Title: Np4, Defensin alpha 4 in Rattus norvegicus

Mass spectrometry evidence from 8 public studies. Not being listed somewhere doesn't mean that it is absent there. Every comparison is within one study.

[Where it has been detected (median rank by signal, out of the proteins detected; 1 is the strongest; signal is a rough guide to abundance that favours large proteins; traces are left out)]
- periodontal ligament | rank 340 of 600 (1 study)
- thymus | rank 1000 of 3800 (1 study)
- spleen | rank 1600 of 2600 (1 study)
- trigeminal ganglion | rank 2900 of 4800 (1 study)

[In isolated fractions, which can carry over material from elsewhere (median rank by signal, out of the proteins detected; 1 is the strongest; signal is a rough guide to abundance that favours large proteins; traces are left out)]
- spleen, extracellular matrix extract | rank 99 of 480 (1 study)

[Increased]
- lung tissue of rats; 3 h after oleic acid vs before treatment: 4.3-fold (n=3)
- lung tissue of rats; 6 h after oleic acid vs before treatment: 2.9-fold (n=3)
- T10 spinal cord tissue of adult female rats; spinal cord injury vs sham-operated control: quantified only in injury (n=3)

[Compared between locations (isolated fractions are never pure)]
- femoral bone tissue of rats; defect callus with scaffold vs contralateral bone, non-diabetic rats, 21 days: 3.9-fold lower (n=4)
- femoral bone tissue of rats; defect callus with scaffold vs contralateral bone, diabetic rats, 21 days: 3-fold lower (n=4)